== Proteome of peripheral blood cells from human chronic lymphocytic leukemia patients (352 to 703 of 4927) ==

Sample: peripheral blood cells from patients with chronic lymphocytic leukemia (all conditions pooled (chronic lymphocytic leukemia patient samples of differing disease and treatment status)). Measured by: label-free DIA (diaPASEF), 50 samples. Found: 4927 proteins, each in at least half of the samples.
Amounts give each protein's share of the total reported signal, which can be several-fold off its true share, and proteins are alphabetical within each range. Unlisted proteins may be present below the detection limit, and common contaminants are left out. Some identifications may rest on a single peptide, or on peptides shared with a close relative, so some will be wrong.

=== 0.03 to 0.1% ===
  ABHD14B
  ACAA2
  ACAT1
  ACP1
  ACTN4
  AIFM1
  AIP
  AK2
  AKR1A1
  AKR1B1
  AKR7A2
  ALDH5A1
  ALDOC
  ALOX5
  ALOX5AP
  ANP32B
  ANXA1
  AP1B1
  API5
  APPL1
  ARF3/ARF1
  ARHGAP17
  ARHGAP25
  ARHGAP45
  ARHGEF1
  ARPC2
  ARPC5L
  ATP2A2
  ATP2A3
  ATP5MF
  ATP5MK
  ATP5PB
  ATP5PD
  B2M
  BACC1
  BUB3
  CAMK2D
  CAPZB
  CAT
  CCAR2
  CCT6A
  CCT6B
  CCT7
  CD53
  CEPT1
  CKAP4
  CMPK1
  CNN2
  COTL1
  COX5A
  COX6B1
  CPSF6
  CSTB
  CUTA
  CYB5R3
  CYC1
  CYRIB
  DCPS
  DCXR
  DDOST
  DDT
  DDX1
  DDX5
  DDX6
  DGKA
  DHX15
  DLD
  DNPEP
  DYNC1H1
  DYNLL1
  ECHS1
  ECI1
  EEF1B2
  EFTUD2
  EHD1
  EHD3
  EIF3A
  EIF3B
  EIF3C
  EIF4A2
  EIF4A3
  EIF4H
  ETFA
  FAM98B
  FAU
  FLNC
  GLO1
  GLOD4
  GNB2
  GSR
  GSTK1
  H1-10
  HCFC1
  HDGF
  HK1
  HLA-B
  HLA-DQA2
  HLA-DRB1
  HNRNPA0
  HNRNPDL
  HNRNPF
  HNRNPH2
  HNRNPH3
  HNRNPR
  HNRNPUL1
  ICAM3
  IFI16
  IFI30
  IGLC2/IGLC3
  IKZF3
  IMMT
  INPP5D
  LAP3
  LSM3
  LYPLA1
  MATR3
  MNDA
  MOGS
  MPO
  MT-ATP6
  MT-ATP8
  MTDH
  MTPN
  MYO15B
  NACAD
  NAP1L4
  NCF1B
  NDUFA12
  NDUFA4
  NDUFA9
  NDUFS1
  NNT
  NPEPPS
  NSF
  NUMA1
  NUP93
  OGDH
  OTUB1
  P4HB
  PABPC1
  PABPN1
  PCK2
  PCMT1
  PDHB
  PDIA4
  PFKL
  PGM2
  PLCG2
  PLEC
  PPIAL4C
  PPP2CA
  PRKCQ
  PRKCSH
  PRPF19
  PRPS2
  PSMA3
  PSMA7
  PSMB1
  PSMB4
  PSMC3
  PSME2
  PSPC1
  PTPA
  PYCARD
  PYHIN1
  RAB1B
  RAB5A
  RAD23B
  RALY
  RAP1A
  RBM14
  RECQL
  RPA1
  RPL10A
  RPL26L1
  RPL27
  RPL28
  RPL36A
  RPN1
  RPN2
  RPS16
  RPS20
  RPS23
  RPS27
  RPS27L
  RPS3A
  RPS9
  RTRAF
  RUVBL2
  S100A10
  S100A6
  SAFB
  SAMHD1
  SDHA
  SDHB
  SEPTIN1
  SEPTIN11
  SEPTIN6
  SERBP1
  SERPINB1
  SF1
  SF3B2
  SF3B3
  SFXN1
  SLC25A24
  SMAP2
  SND1
  SNRNP200
  SNRPGP15/SNRPG
  SNX2
  SPCS2
  SPTAN1
  SPTBN1
  SRI
  SRP14
  SRRM2
  SRSF10
  SRSF2
  SRSF9
  SSBP1
  SSRP1
  STMN1
  SUPT16H
  TAPBP
  TARDBP
  TBC1D1
  TCEA1
  THRAP3
  TMED10
  TMX1
  TPD52L2
  TXN
  TXNDC5
  UBE2L3
  UBE2N
  UBE2V2
  UGP2
  UQCRC2
  USP5
  VAPA
  VARS1
  VAT1
  VDAC2
  VDAC3
  VMA21
  WIPF1
  ZNF316

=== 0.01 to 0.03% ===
  AGPAT5
  ALDH16A1
  ALDH6A1
  ANP32E
  ANXA7
  ATIC
  BCLAF1
  CAPNS1
  CCT5
  CDC37
  CDC42
  CDV3
  COPA
  CRIP1
  CRYBG2
  CTSL
  CYFIP1
  DARS1
  DDB1
  DDX43
  DIABLO
  DNM2
  EIF3E
  EIF3H
  EIF5A
  FEN1
  FH
  FLOT2
  GATD3
  GDI1
  GNB1
  GPX1
  GTF2I
  HLA-C
  HSP90AA4P
  IDH3A
  IGHM
  IMPA1
  IVD
  KHDRBS1
  KPNB1
  LUC7L2
  LYN
  MAPRE1
  MCTS1
  MORC2
  MYO1G
  NAPA
  NDUFB4
  NDUFV2
  NEDD8
  NIPSNAP2
  NIT2
  NSFL1C
  NUDT21
  NUP210
  PDCD6IP
  PLIN3
  PPP1CA
  PPP1CC
  PRDX2
  PRPF8
  PRPS1
  PSIP1
  PSMB8
  PSMB9
  PTPN1
  RAB11FIP1
  RAD21
  RANBP1
  RAVER1
  RBM8A
  RCSD1
  RNPEP
  RPL10
  RPL19
  RPL3
  RPL36
  RPL37A
  RPL8
  RPRD1B
  RTCB
  S100A8
  SART3
  SDK2
  SKP1
  SLC25A12
  SMCHD1
  SMU1
  SNX5
  SOD2
  STAT1
  SUCLG2
  SYK
  TBCB
  TFAM
  TPD52
  TPP1
  TSN
  UBA2
  UBQLN1
  UBTF
  USP7
  YWHAH
  ZNF207